Adenine phosphoribosyltransferase (apt) in Proteus mirabilis [B4EU76]

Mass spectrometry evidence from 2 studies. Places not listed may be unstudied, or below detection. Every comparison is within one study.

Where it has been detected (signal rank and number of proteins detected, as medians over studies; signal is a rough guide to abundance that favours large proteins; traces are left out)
- cultured cells — no. 440 of 1700 (1 study)
- biofilm (Proteus mirabilis with Enterococcus faecalis) — no. 990 of 5000 (1 study)
- biofilm (Proteus mirabilis with Escherichia coli) — no. 1100 of 5300 (1 study)
- biofilm (Proteus mirabilis with Escherichia coli with Enterococcus faecalis) — no. 1200 of 5700 (1 study)